**Rattus norvegicus Nik-related kinase (Nrk)**

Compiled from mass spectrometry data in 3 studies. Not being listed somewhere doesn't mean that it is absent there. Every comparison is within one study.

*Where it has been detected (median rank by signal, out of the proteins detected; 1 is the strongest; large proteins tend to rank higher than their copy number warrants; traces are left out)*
* heart primordium: no. 3200 of 7200 (1 study)
* primitive heart tube: no. 3900 of 7100 (1 study)
* cerebellar white matter: no. 3400 of 4900 (1 study)

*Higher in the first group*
* Tbx18 transduction vs GFP transduction [neonatal rat ventricular myocytes in culture]: 1.4-fold (n=5)